**Proteome of heads from control Drosophila melanogaster flies (rows 1–497 of 995)**

Heads were collected from control fruit flies that do not express amyloid-beta 42 and were kept on a normal diet. They served as the baseline in a study that expressed human amyloid-beta 42 in all neurons as a model of Alzheimer's disease. That study also tested aqueous extracts of the Ayurvedic herbs Bacopa monnieri (Brahmi) and Centella asiatica.

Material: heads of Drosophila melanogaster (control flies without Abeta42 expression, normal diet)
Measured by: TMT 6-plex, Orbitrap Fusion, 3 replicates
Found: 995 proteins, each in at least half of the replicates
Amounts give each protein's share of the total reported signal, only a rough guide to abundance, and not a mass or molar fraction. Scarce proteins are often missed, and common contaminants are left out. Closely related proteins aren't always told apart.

apolpp (Apolipophorins): 3.2%; Atpalpha (Sodium/potassium-transporting ATPase subunit alpha): 2.2%; blw (ATP synthase subunit alpha, mitochondrial): 2.1%; ninaC (Neither inactivation nor afterpotential protein C): 1.5%; SERCA (Calcium-transporting ATPase sarcoplasmic/endoplasmic reticulum type): 1.4%; futsch (Microtubule-associated protein futsch): 1.2%; Argk1 (Arginine kinase 1): 1.1%; sesB (ADP,ATP carrier protein): 1.1%; beta-Spec (Spectrin beta chain): 1.1%; Glyp (Glycogen phosphorylase): 1%; porin (Voltage-dependent anion-selective channel): 0.98%; Hsc70-4 (Heat shock 70 kDa protein cognate 4): 0.9%; betaTub56D (Tubulin beta-1 chain): 0.8%; Hsp83 (Heat shock protein 83): 0.69%; Cs1 (Probable citrate synthase, mitochondrial): 0.67%; eEF1alpha1 (Elongation factor 1-alpha 1): 0.66%; Eno (Enolase): 0.66%; CG45076 (Uncharacterized protein CG45076): 0.65%; Ald1 (Fructose-bisphosphate aldolase): 0.65%; eEF2 (Eukaryotic translation elongation factor 2): 0.62%; Adh (Alcohol dehydrogenase): 0.6%; Gdh (Glutamate dehydrogenase, mitochondrial): 0.58%; Pyk (Pyruvate kinase): 0.54%.
alphaTub84B (Tubulin alpha-1 chain): 0.54%; Arr2 (Phosrestin-1): 0.54%; TER94 (Transitional endoplasmic reticulum ATPase TER94): 0.52%; Hsc70-5 (Heat shock 70 kDa protein cognate 5): 0.51%; Scsalpha1 (Succinate--CoA ligase [ADP/GDP-forming] subunit alpha, mitochondrial): 0.5%; RpL4 (Large ribosomal subunit protein uL4): 0.49%; RpS3 (Small ribosomal subunit protein uS3): 0.49%; 14-3-3epsilon (14-3-3 protein epsilon): 0.46%; 14-3-3zeta (14-3-3 protein zeta): 0.46%; Idh3a (Probable isocitrate dehydrogenase [NAD] subunit alpha, mitochondrial): 0.45%; His2B (Histone H2B): 0.44%; Yp1 (Vitellogenin-1): 0.44%; RpS3A (Small ribosomal subunit protein eS1): 0.44%; ATPsyngamma (ATP synthase subunit gamma, mitochondrial): 0.44%; Pgk (Phosphoglycerate kinase): 0.44%; slgA (Proline dehydrogenase 1, mitochondrial): 0.43%; Gapdh1 (Glyceraldehyde-3-phosphate dehydrogenase 1): 0.43%; Yp3 (Vitellogenin-3): 0.41%; comt (Vesicle-fusing ATPase 1): 0.41%; ND-75 (NADH-ubiquinone oxidoreductase 75 kDa subunit, mitochondrial): 0.41%; Yp2 (Vitellogenin-2): 0.39%; His1 (Histone H1): 0.38%; Lam (Lamin Dm0): 0.38%.
hts (Protein hu-li tai shao): 0.38%; norpA (1-phosphatidylinositol 4,5-bisphosphate phosphodiesterase): 0.37%; RpL3 (Large ribosomal subunit protein uL3): 0.37%; Ar1 (Aldo-keto reductase 1B): 0.37%; zip (Myosin heavy chain, non-muscle): 0.37%; bnb (Protein bangles and beads): 0.37%; eEF1gamma (Elongation factor 1-gamma): 0.37%; ATPsynO (ATP synthase subunit O, mitochondrial): 0.36%; RpS19a (Small ribosomal subunit protein eS19A): 0.36%; Vha55 (V-type proton ATPase subunit B): 0.36%; Tpi (Triosephosphate isomerase): 0.36%; His3.3B (Histone H3.3B): 0.36%; Cyp1 (Peptidyl-prolyl cis-trans isomerase): 0.35%; Hsc70-3 (Endoplasmic reticulum chaperone BiP): 0.35%; RpL28 (Large ribosomal subunit protein eL28): 0.34%; Act42A (Actin-42A): 0.34%; Act57B (Actin-57B): 0.34%; Nplp2 (Neuropeptide-like 2): 0.34%; ATPsynD (ATP synthase subunit d, mitochondrial): 0.33%; Hsp60A (Heat shock protein 60A): 0.32%; RpS9 (Small ribosomal subunit protein uS4): 0.32%; Gbeta76C (Guanine nucleotide-binding protein subunit beta-2): 0.32%; pug (C-1-tetrahydrofolate synthase, cytoplasmic): 0.32%.
Chc (Clathrin heavy chain): 0.32%; trp (Transient receptor potential protein): 0.31%; retinin (Retinin): 0.31%; Vha26 (V-type proton ATPase subunit E): 0.3%; wupA (Troponin I): 0.3%; Obsc (Protein Obscurin): 0.29%; Pdi (Protein disulfide-isomerase): 0.29%; Cat (Catalase): 0.28%; Rop (Protein ROP): 0.28%; LamC (Lamin-C): 0.28%; Arr1 (Phosrestin-2): 0.28%; EbpIII (Ejaculatory bulb-specific protein 3): 0.27%; Mcad (Medium-chain specific acyl-CoA dehydrogenase, mitochondrial): 0.27%; Mp20 (Muscle-specific protein 20): 0.27%; Mitofilin (MICOS complex subunit Mic60): 0.27%; Paics (Bifunctional phosphoribosylaminoimidazole carboxylase/phosphoribosylaminoimidazole succinocarboxamide synthetase): 0.26%; Zasp52 (PDZ and LIM domain protein Zasp): 0.26%; Cyt-c-p (Cytochrome c-2): 0.26%; RpL8 (Large ribosomal subunit protein uL2): 0.26%; LanA (Laminin subunit alpha): 0.25%; Vha68-2 (V-type proton ATPase catalytic subunit A isoform 2): 0.25%; His4 (Histone H4): 0.25%; Vha44 (V-type proton ATPase subunit C): 0.25%.
RpS10b (Small ribosomal subunit protein eS10B): 0.25%; RpL18A (Large ribosomal subunit protein eL20): 0.25%; fau (Protein anoxia up-regulated): 0.25%; Galphaq (G protein alpha q subunit): 0.24%; Moe (Moesin/ezrin/radixin homolog 1): 0.23%; Glt (Glutactin): 0.23%; Gpdh1 (Glycerol-3-phosphate dehydrogenase [NAD(+)], cytoplasmic): 0.22%; COX5A (Cytochrome c oxidase subunit 5A, mitochondrial): 0.22%; Galphao (G protein alpha o subunit): 0.22%; SdhB (Succinate dehydrogenase [ubiquinone] iron-sulfur subunit, mitochondrial): 0.22%; nwk (Protein nervous wreck): 0.22%; Vinc (Vinculin): 0.22%; eys (Protein eyes shut): 0.22%; RpS27A (Ubiquitin-ribosomal protein eS31 fusion protein): 0.22%; Pep (Zinc finger protein on ecdysone puffs): 0.21%; RpS18 (Small ribosomal subunit protein uS13): 0.21%; ATPsynB (ATP synthase subunit b, mitochondrial): 0.21%; tsr (Cofilin/actin-depolymerizing factor homolog): 0.21%; Tudor-SN (Staphylococcal nuclease domain-containing protein 1): 0.21%; Pdhb (Pyruvate dehydrogenase E1 component subunit beta, mitochondrial): 0.21%; TppII (Tripeptidyl-peptidase 2): 0.21%; eIF3a (Eukaryotic translation initiation factor 3 subunit A): 0.2%; flr (Actin-interacting protein 1): 0.2%.
RpL22 (Large ribosomal subunit protein eL22): 0.2%; Gapdh2 (Glyceraldehyde-3-phosphate dehydrogenase 2): 0.2%; RpS2 (Small ribosomal subunit protein uS5): 0.2%; RpL13 (Large ribosomal subunit protein eL13): 0.2%; Cbp53E (Calbindin-32): 0.2%; rdgA (Eye-specific diacylglycerol kinase): 0.2%; nrv2 (Sodium/potassium-transporting ATPase subunit beta-2): 0.2%; D1 (Chromosomal protein D1): 0.19%; AP-2alpha (AP-2 complex subunit alpha): 0.19%; Prx2 (Peroxiredoxin 2): 0.19%; RpL5 (Large ribosomal subunit protein uL18): 0.19%; Gbeta13F (Guanine nucleotide-binding protein subunit beta-1): 0.19%; jdp (J domain-containing protein): 0.19%; Pu (GTP cyclohydrolase 1): 0.19%; RpS7 (Small ribosomal subunit protein eS7): 0.19%; Idgf4 (Chitinase-like protein Idgf4): 0.19%; Syt1 (Synaptotagmin 1): 0.18%; ps (RNA-binding protein Pasilla): 0.18%; scu (3-hydroxyacyl-CoA dehydrogenase type-2): 0.18%; ND-42 (NADH dehydrogenase [ubiquinone] 1 alpha subcomplex subunit 10, mitochondrial): 0.18%; CanA-14F (Serine/threonine-protein phosphatase 2B catalytic subunit 3): 0.18%; RpL7 (Large ribosomal subunit protein uL30): 0.18%; Vha36-1 (V-type proton ATPase subunit D 1): 0.17%.
Pka-R2 (cAMP-dependent protein kinase type II regulatory subunit): 0.17%; eIF4A (Eukaryotic initiation factor 4A): 0.17%; eEF1delta (Probable elongation factor 1-delta): 0.17%; SdhA (Succinate dehydrogenase [ubiquinone] flavoprotein subunit, mitochondrial): 0.17%; B52 (Serine-arginine protein 55): 0.17%; GstD1 (Glutathione S-transferase D1): 0.17%; RpS16 (Small ribosomal subunit protein uS9): 0.17%; RpS13 (Small ribosomal subunit protein uS15): 0.16%; Mlc1 (Myosin light chain alkali): 0.16%; ATPsynF (Putative ATP synthase subunit f, mitochondrial): 0.16%; RpL10 (Large ribosomal subunit protein uL16): 0.16%; ATPsynCF6 (ATP synthase-coupling factor 6, mitochondrial): 0.16%; Mhc (Myosin heavy chain, muscle): 0.16%; Pka-C1 (cAMP-dependent protein kinase catalytic subunit 1): 0.16%; Flo1 (Flotillin-1): 0.15%; GluProRS (Bifunctional glutamate/proline--tRNA ligase): 0.15%; ninaE (Opsin Rh1): 0.15%; EndoA (Endophilin-A): 0.15%; RpS4 (Small ribosomal subunit protein eS4): 0.15%; CaMKII (Calcium/calmodulin-dependent protein kinase type II alpha chain): 0.15%; Vha68-1 (V-type proton ATPase catalytic subunit A isoform 1): 0.15%; Rack1 (Small ribosomal subunit protein RACK1): 0.14%; RpL31 (Large ribosomal subunit protein eL31): 0.14%.
Vha13 (V-type proton ATPase subunit G): 0.14%; Cont (Contactin): 0.14%; Pgi (Glucose-6-phosphate isomerase): 0.14%; VhaSFD (V-type proton ATPase subunit H): 0.14%; Gs1 (Glutamine synthetase 1, mitochondrial): 0.14%; RpL14 (Large ribosomal subunit protein eL14): 0.14%; CCT3 (T-complex protein 1 subunit gamma): 0.14%; Pfk (ATP-dependent 6-phosphofructokinase): 0.14%; RpL15 (Large ribosomal subunit protein eL15): 0.14%; Cam (Calmodulin): 0.14%; Lsp1beta (Larval serum protein 1 beta chain): 0.14%; eIF2gamma (Eukaryotic translation initiation factor 2 subunit 3): 0.13%; Ppn (Papilin): 0.13%; Prx3 (Thioredoxin-dependent peroxide reductase, mitochondrial): 0.13%; RpL13A (Large ribosomal subunit protein uL13): 0.13%; Gart (Trifunctional purine biosynthetic protein adenosine-3): 0.13%; eEF1beta (Probable elongation factor 1-beta): 0.13%; RpL10Ab (Large ribosomal subunit protein uL1): 0.13%; Phb1 (Prohibitin 1): 0.13%; His2Av (Histone H2A.v): 0.13%; Mlp84B (Muscle LIM protein Mlp84B): 0.13%; RpS5a (Small ribosomal subunit protein uS7A): 0.13%; dlg1 (Disks large 1 tumor suppressor protein): 0.13%.
RpS17 (Small ribosomal subunit protein eS17): 0.13%; RpL37A (Large ribosomal subunit protein eL43): 0.13%; Trxr1 (Thioredoxin reductase 1, mitochondrial): 0.12%; inaC (Protein kinase C, eye isozyme): 0.12%; CG17896 (Probable methylmalonate-semialdehyde/malonate-semialdehyde dehydrogenase [acylating], mitochondrial): 0.12%; LanB2 (Laminin subunit gamma-1): 0.12%; RpL7A (Large ribosomal subunit protein eL8): 0.12%; Sod1 (Superoxide dismutase [Cu-Zn]): 0.12%; CCT1 (T-complex protein 1 subunit alpha): 0.12%; Fkbp59 (FK506-binding protein 59): 0.12%; Gad1 (Glutamate decarboxylase): 0.12%; Khc (Kinesin heavy chain): 0.12%; LanB1 (Laminin subunit beta-1): 0.12%; Nurf-38 (Inorganic pyrophosphatase): 0.12%; RpLP1 (Large ribosomal subunit protein P1): 0.12%; t (Beta-alanyl-dopamine/carcinine hydrolase): 0.12%; Trx2 (Thioredoxin-2): 0.12%; Calr (Calreticulin): 0.12%; Rpt2 (26S proteasome regulatory subunit 4): 0.12%; bor (ATPase family AAA domain-containing protein 3A homolog): 0.12%; Idgf6 (Imaginal disk growth factor 6): 0.12%; Pgm1 (Phosphoglucomutase 1): 0.11%; AnxB10 (Annexin B10): 0.11%.
RpL37-1 (Large ribosomal subunit protein eL37A): 0.11%; AnxB9 (Annexin B9): 0.11%; Rpn6 (26S proteasome non-ATPase regulatory subunit 11): 0.11%; UK114 (RutC family protein UK114): 0.11%; eIF3b (Eukaryotic translation initiation factor 3 subunit B): 0.11%; His2A (Histone H2A): 0.11%; AcCoAS (Acetyl-coenzyme A synthetase): 0.11%; sta (Small ribosomal subunit protein uS2): 0.11%; RpS8 (Small ribosomal subunit protein eS8): 0.11%; RpL36 (Large ribosomal subunit protein eL36): 0.11%; ogre (Innexin inx1): 0.11%; RpL9 (Large ribosomal subunit protein uL6): 0.11%; PPO2 (Phenoloxidase 2): 0.11%; DppIII (Dipeptidyl peptidase 3): 0.11%; Rm62 (ATP-dependent RNA helicase p62): 0.1%; HmgD (High mobility group protein D): 0.1%; Snap25 (Synaptosomal-associated protein 25): 0.1%; RpS11 (Small ribosomal subunit protein uS17): 0.1%; Nup358 (E3 SUMO-protein ligase RanBP2): 0.1%; Obp19d (General odorant-binding protein 19d): 0.1%; PIP82 (Protein PIP82): 0.1%; ChAT (Choline O-acetyltransferase): 0.1%; beta'COP (Coatomer subunit beta'): 0.1%.
Cp190 (Centrosome-associated zinc finger protein Cp190): 0.099%; ND-ACP (Acyl carrier protein, mitochondrial): 0.099%; RpS6 (Small ribosomal subunit protein eS6): 0.098%; Prosalpha7 (Proteasome subunit alpha type-3): 0.098%; Rpn3 (Probable 26S proteasome non-ATPase regulatory subunit 3): 0.097%; RpL19 (Large ribosomal subunit protein eL19): 0.097%; Pgd (6-phosphogluconate dehydrogenase, decarboxylating): 0.096%; eIF2alpha (Eukaryotic translation initiation factor 2 subunit 1): 0.096%; mt:CoII (Cytochrome c oxidase subunit 2): 0.095%; Mdr65 (Multidrug resistance protein homolog 65): 0.094%; pAbp (Polyadenylate-binding protein): 0.094%; ND-30 (NADH dehydrogenase [ubiquinone] iron-sulfur protein 3, mitochondrial): 0.093%; Inos (Inositol-3-phosphate synthase): 0.093%; Treh (Trehalase): 0.093%; sp: 0.092%; RpL17 (Large ribosomal subunit protein uL22): 0.092%; Calx (Sodium/calcium exchanger Calx): 0.092%; RpL23 (Large ribosomal subunit protein uL14): 0.092%; Hsp23 (Heat shock protein 23): 0.091%; RpL24 (Large ribosomal subunit protein eL24): 0.09%; e (Beta-alanyl-bioamine nonribosomal peptide synthetase ebony): 0.09%; Spn88Ea (Serine protease inhibitor 88Ea): 0.09%; Clc (Clathrin light chain): 0.088%.
CNBP (CCHC-type zinc finger nucleic acid binding protein): 0.088%; AhcyL1 (Adenosylhomocysteinase-like 1): 0.087%; RpL27A (Large ribosomal subunit protein uL15): 0.086%; mod (DNA-binding protein modulo): 0.086%; Mlp60A (Muscle LIM protein 1): 0.086%; eEF1alpha2 (Elongation factor 1-alpha 2): 0.086%; Ak2 (Adenylate kinase 2): 0.086%; Fer1HCH (Ferritin heavy chain): 0.085%; Ahcy (Adenosylhomocysteinase): 0.084%; RpLP0 (Large ribosomal subunit protein uL10): 0.084%; Cisd (CDGSH iron-sulfur domain protein): 0.083%; HmgZ (High mobility group protein Z): 0.083%; sgg (Protein kinase shaggy): 0.083%; Ndg (Nidogen): 0.082%; fax (Failed axon connections): 0.082%; Ran (GTP-binding nuclear protein Ran): 0.082%; Hrb27C (Heterogeneous nuclear ribonucleoprotein 27C): 0.082%; AlaRS (Alanine--tRNA ligase, cytoplasmic): 0.081%; RpLP2 (Large ribosomal subunit protein P2): 0.081%; Nipsnap (Protein NipSnap): 0.081%; ringer (Tubulin polymerization-promoting protein homolog): 0.081%; RFeSP (Cytochrome b-c1 complex subunit Rieske, mitochondrial): 0.08%; QIL1 (MICOS complex subunit MIC13 homolog QIL1): 0.079%.
Prosalpha6 (Proteasome subunit alpha type-1): 0.079%; Aralar (Electrogenic aspartate/glutamate antiporter Aralar, mitochondrial): 0.078%; mt:Cyt-b (Cytochrome b): 0.078%; Inx3 (Innexin inx3): 0.077%; Vps13 (Intermembrane lipid transfer protein Vps13): 0.077%; GlyRS (Glycine--tRNA ligase): 0.077%; Glys (Glycogen [starch] synthase): 0.076%; Pp2B-14D (Serine/threonine-protein phosphatase 2B catalytic subunit 2): 0.076%; prtp (Thioredoxin domain-containing protein 5 homolog): 0.075%; Pfas (Phosphoribosylformylglycinamidine synthase): 0.075%; eIF3c (Eukaryotic translation initiation factor 3 subunit C): 0.075%; Gip (Putative hydroxypyruvate isomerase): 0.075%; alphaSnap (Alpha-soluble NSF attachment protein): 0.074%; RyR (Ryanodine receptor): 0.074%; dj-1beta (Protein dj-1beta): 0.074%; Gel (Gelsolin): 0.074%; bdl (Protein borderless): 0.073%; Fdh (Alcohol dehydrogenase class-3): 0.073%; CaBP1 (Protein disulfide-isomerase A6 homolog): 0.072%; Cpr (NADPH--cytochrome P450 reductase): 0.072%; Ost48 (Dolichyl-diphosphooligosaccharide--protein glycosyltransferase 48 kDa subunit): 0.072%; RpL18 (Large ribosomal subunit protein eL18): 0.071%; elav (Protein elav): 0.071%.
Obp56d (General odorant-binding protein 56d): 0.071%; sun (Protein stunted): 0.07%; Lsd-1 (Lipid storage droplets surface-binding protein 1): 0.07%; Lsd-2 (Lipid storage droplets surface-binding protein 2): 0.07%; VhaAC39-1 (V-type proton ATPase subunit d 1): 0.07%; shrb (Charged multivesicular body protein 4): 0.07%; Rpt6 (26S proteasome regulatory subunit 8): 0.07%; Hrb98DE (Heterogeneous nuclear ribonucleoprotein A1): 0.07%; stnA (Protein stoned-A): 0.069%; Inx2 (Innexin inx2): 0.069%; Prosalpha3 (Proteasome subunit alpha type-4): 0.068%; Top2 (DNA topoisomerase 2): 0.068%; Jupiter (Microtubule-associated protein Jupiter): 0.067%; sqd (RNA-binding protein squid): 0.067%; Sod2 (Superoxide dismutase [Mn], mitochondrial): 0.067%; Pkc98E (Protein kinase C): 0.067%; awd (Nucleoside diphosphate kinase): 0.066%; cass (Apoptosis inhibitor 5 homolog): 0.066%; sw (Cytoplasmic dynein 1 intermediate chain): 0.066%; ND-23 (NADH dehydrogenase (ubiquinone) 23 kDa subunit): 0.066%; RpS25 (Small ribosomal subunit protein eS25): 0.065%; Uggt (UDP-glucose:glycoprotein glucosyltransferase): 0.065%; se (Pyrimidodiazepine synthase): 0.064%.
Lsp2 (Larval serum protein 2): 0.064%; RpS14b (Small ribosomal subunit protein uS11B): 0.064%; Mecr (Enoyl-[acyl-carrier-protein] reductase, mitochondrial): 0.064%; Klc (Kinesin light chain): 0.064%; Tig (Tiggrin): 0.063%; Oat (Ornithine aminotransferase, mitochondrial): 0.063%; Sec13 (Protein SEC13 homolog): 0.063%; Srp68 (Signal recognition particle subunit SRP68): 0.062%; rtp (MORN repeat-containing protein 4 homolog): 0.062%; if (Integrin alpha-PS2): 0.061%; Lac (Lachesin): 0.061%; Hel25E (ATP-dependent RNA helicase WM6): 0.06%; Gp210 (Nuclear pore membrane glycoprotein 210): 0.06%; gammaCOP (Coatomer subunit gamma): 0.06%; RpL11 (Large ribosomal subunit protein uL5): 0.06%; x16 (Serine/arginine-rich splicing factor x16): 0.059%; CtBP (C-terminal-binding protein): 0.059%; Ak1 (Adenylate kinase 1): 0.058%; Tret1 (Trehalose transporter 1): 0.058%; CG10417 (Probable protein phosphatase CG10417): 0.058%; SelR (Methionine-R-sulfoxide reductase B1): 0.058%; Ace (Acetylcholinesterase): 0.057%; Prosalpha4 (Proteasome subunit alpha type-7-1): 0.057%.
Hrb87F (Heterogeneous nuclear ribonucleoprotein 87F): 0.057%; Est-6 (Esterase-6): 0.056%; LBR (Lamin-B receptor): 0.056%; Cyp6a20 (Probable cytochrome P450 6a20): 0.055%; sky (GTPase-activating protein skywalker): 0.055%; RpS20 (Small ribosomal subunit protein uS10): 0.055%; Cyp28d1 (Probable cytochrome P450 28d1): 0.055%; RpS23 (Small ribosomal subunit protein uS12): 0.055%; nrv1 (Sodium/potassium-transporting ATPase subunit beta-1): 0.055%; Sod3 (Extracellular superoxide dismutase [Cu-Zn]): 0.054%; Bacc (Bacchus): 0.054%; RpL38 (Large ribosomal subunit protein eL38): 0.054%; Nmdmc (Bifunctional methylenetetrahydrofolate dehydrogenase/cyclohydrolase, mitochondrial): 0.054%; GILT1 (GILT-like protein 1): 0.054%; Arp1 (Actin-related protein 1): 0.053%; Fkbp12 (Peptidyl-prolyl cis-trans isomerase Fkbp12): 0.053%; eIF3l (Eukaryotic translation initiation factor 3 subunit L): 0.053%; pnut (Protein peanut): 0.053%; colt (Congested-like trachea protein): 0.053%; Pkc53E (Protein kinase C, brain isozyme): 0.053%; DCTN2-p50 (Dynactin subunit 2): 0.053%; GstS1 (Glutathione S-transferase S1): 0.053%; rdgC (Serine/threonine-protein phosphatase rdgC): 0.052%.
Hcf (Host cell factor): 0.052%; Csp (DnaJ homolog subfamily C member 5 homolog): 0.052%; Mgtor (Nucleoprotein TPR): 0.051%; eEF5 (Eukaryotic translation initiation factor 5A): 0.051%; CG7639 (SAM50-like protein CG7639): 0.051%; Rab2 (Ras-related protein Rab-2): 0.051%; chb (CLIP-associating protein): 0.051%; bgm (Very long-chain-fatty-acid--CoA ligase bubblegum): 0.05%; Hmu (Adipocyte plasma membrane-associated protein Hemomucin): 0.05%; Manf (Mesencephalic astrocyte-derived neurotrophic factor homolog): 0.05%; Cand1 (Cullin-associated NEDD8-dissociated protein 1): 0.05%; stnB (Protein stoned-B): 0.049%; bai (Transmembrane emp24 domain-containing protein bai): 0.049%; DCTN1-p150 (Dynactin subunit 1): 0.048%; Fit1 (Unc-112-related protein): 0.048%; Prosalpha5 (Proteasome subunit alpha type-5): 0.047%; MAPk-Ak2 (MAP kinase-activated protein kinase 2): 0.047%; CG9338 (UPAR/Ly6 domain-containing protein CG9338): 0.047%; Rh4 (Opsin Rh4): 0.047%; Pfdn6 (Probable prefoldin subunit 6): 0.047%; jar (Myosin heavy chain 95F): 0.047%; Mipp1 (Multiple inositol polyphosphate phosphatase 1): 0.046%; CG45078 (Uncharacterized protein CG45078): 0.046%.
Obp83b (Pheromone-binding protein-related protein 6): 0.046%; Nlp (Nucleoplasmin-like protein): 0.046%; eIF2beta (Eukaryotic translation initiation factor 2 subunit 2): 0.045%; Rsf1 (RNA-binding protein Rsf1): 0.045%; Tm1 (Tropomyosin-1, isoforms 33/34): 0.045%; Cyp9f2 (Probable cytochrome P450 9f2): 0.045%; Adss (Adenylosuccinate synthetase): 0.044%; Rpn7 (26S proteasome non-ATPase regulatory subunit 6): 0.044%; Obp99b (General odorant-binding protein 99b): 0.044%; Cadps (Calcium-dependent secretion activator): 0.044%; Rala (Ras-related protein Ral-a): 0.044%; Sply (Sphingosine-1-phosphate lyase): 0.044%; ple (Tyrosine 3-monooxygenase): 0.043%; Rho1 (Ras-like GTP-binding protein Rho1): 0.043%; alpha-Cat (Catenin alpha): 0.043%; l(2)efl (Protein lethal(2)essential for life): 0.042%; RhoGAP100F (Rho GTPase-activating protein 100F): 0.042%; uzip (Protein unzipped): 0.042%; Gale (UDP-glucose 4-epimerase): 0.042%; OtopLc (Proton channel OtopLc): 0.042%; Nfs1 (Cysteine desulfurase, mitochondrial): 0.042%; RpS15Aa (Small ribosomal subunit protein uS8A): 0.041%; Ote (Otefin): 0.041%.
Lasp (LIM and SH3 domain protein Lasp): 0.041%; VhaAC45 (V-type proton ATPase subunit S1): 0.04%; Psat (Phosphoserine aminotransferase): 0.04%; Sf3b3 (Splicing factor 3B subunit 3): 0.04%; shep (Protein alan shepard): 0.04%; Crk (Adapter molecule Crk): 0.039%; Usp7 (Ubiquitin carboxyl-terminal hydrolase 7): 0.039%; w (Protein white): 0.039%; RpS21 (Small ribosomal subunit protein eS21): 0.039%; lva (Protein lava lamp): 0.039%; Coa7 (Cytochrome c oxidase assembly factor 7 homolog): 0.039%; Kr-h2 (Krueppel homolog 2): 0.039%; snf (U1 small nuclear ribonucleoprotein A): 0.039%; tsu (RNA-binding protein 8A): 0.039%; Rpn10 (26S proteasome non-ATPase regulatory subunit 4): 0.038%; rept (RuvB-like helicase 2): 0.038%; Prosbeta3 (Proteasome subunit beta type-3): 0.038%; Acbp2 (Acyl-CoA-binding protein homolog): 0.038%; Taldo (Probable transaldolase): 0.038%; Roe1 (GrpE protein homolog, mitochondrial): 0.038%; Rac1 (Ras-related protein Rac1): 0.037%; Act79B (Actin, larval muscle): 0.037%; Capr (Caprin homolog): 0.037%.
eIF3k (Eukaryotic translation initiation factor 3 subunit K): 0.037%; Cpsf6 (Cleavage and polyadenylation specificity factor subunit 6): 0.037%; NdufA3 (NADH dehydrogenase [ubiquinone] 1 alpha subcomplex subunit 3): 0.037%; CG8635 (Zinc finger CCCH domain-containing protein 15 homolog): 0.037%; Naprt (Nicotinate phosphoribosyltransferase): 0.037%; Mfe2 (Peroxisomal multifunctional enzyme type 2): 0.036%; Pepck1 (Phosphoenolpyruvate carboxykinase [GTP]): 0.036%; chic (Profilin): 0.036%; larp (La-related protein 1): 0.036%; CG3107 (Presequence protease, mitochondrial): 0.036%; baf (Barrier-to-autointegration factor): 0.036%; uex (Unextended protein): 0.035%; poe (Protein purity of essence): 0.035%; CG3760 (Protein CDV3 homolog): 0.035%; Letm1 (Mitochondrial proton/calcium exchanger protein): 0.035%; Hibadh (3-hydroxyisobutyrate dehydrogenase, mitochondrial): 0.035%; Nca (Neurocalcin homolog): 0.035%; Galt (Probable galactose-1-phosphate uridylyltransferase): 0.035%; Src42A (Tyrosine-protein kinase Src42A): 0.035%; Sps1 (Inactive selenide, water dikinase-like protein): 0.035%; bark (Protein bark beetle): 0.035%; CG9132 (NECAP-like protein CG9132): 0.034%; Egm (Complex I assembly factor Egm, mitochondrial): 0.034%.
nito (RNA-binding protein spenito): 0.034%; Sfxn1-3 (Sideroflexin-1-3): 0.034%; dyw (Circadian clock-controlled protein daywake): 0.034%; Sams (S-adenosylmethionine synthase): 0.034%; FeCh (Ferrochelatase, mitochondrial): 0.033%; Prosbeta6 (Proteasome subunit beta type-1): 0.033%; AGO2 (Protein argonaute-2): 0.033%; Obp99a (General odorant-binding protein 99a): 0.033%; Scot (Succinyl-CoA:3-ketoacid-coenzyme A transferase, mitochondrial): 0.032%; Gycalpha99B (Head-specific guanylate cyclase): 0.032%; Atat (Alpha-tubulin N-acetyltransferase 1): 0.032%; Nacalpha (Nascent polypeptide-associated complex subunit alpha): 0.032%; CkIIbeta (Casein kinase II subunit beta): 0.032%; Hem (Membrane-associated protein Hem): 0.032%; CysRS (Cysteine--tRNA ligase, cytoplasmic): 0.032%; ppl (Glycine cleavage system H protein, mitochondrial): 0.031%; cpb (F-actin-capping protein subunit beta): 0.031%; Pfdn2 (Probable prefoldin subunit 2): 0.031%; Plc21C (1-phosphatidylinositol 4,5-bisphosphate phosphodiesterase classes I and II): 0.031%; Arlr (Endoribonuclease Arlr): 0.031%; RpS29 (Small ribosomal subunit protein uS14): 0.031%; Gs1l (Probable pseudouridine-5'-phosphatase): 0.03%; nSyb (Neuronal synaptobrevin): 0.03%.
svr (Carboxypeptidase D): 0.03%; Cds (Phosphatidate cytidylyltransferase, photoreceptor-specific): 0.03%; speck (Arylalkylamine N-acetyltransferase 1): 0.03%; Skel (Protein Skeletor, isoforms D/E): 0.03%; p38b (Mitogen-activated protein kinase p38b): 0.03%; lark (RNA-binding protein lark): 0.03%; alpha-PheRS (Phenylalanine--tRNA ligase alpha subunit): 0.03%; Brr2 (U5 small nuclear ribonucleoprotein 200 kDa helicase): 0.03%; Rheb (GTP-binding protein Rheb homolog): 0.029%; eIF3m (Eukaryotic translation initiation factor 3 subunit M): 0.029%; l(2)gl (Lethal(2) giant larvae protein): 0.029%; Hn (Protein henna): 0.029%; pain (Transient receptor potential cation channel protein painless): 0.029%; Pdk ([Pyruvate dehydrogenase (acetyl-transferring)] kinase, mitochondrial): 0.029%.

Photoreceptor proteins such as the myosin ninaC, arrestin 2 (Arr2) and eyes shut sit alongside the neuronal sodium pump and futsch, as expected for the fly head with its large compound eyes. The yolk proteins Yp1–3 point to fat body tissue in the head, and possibly to female flies.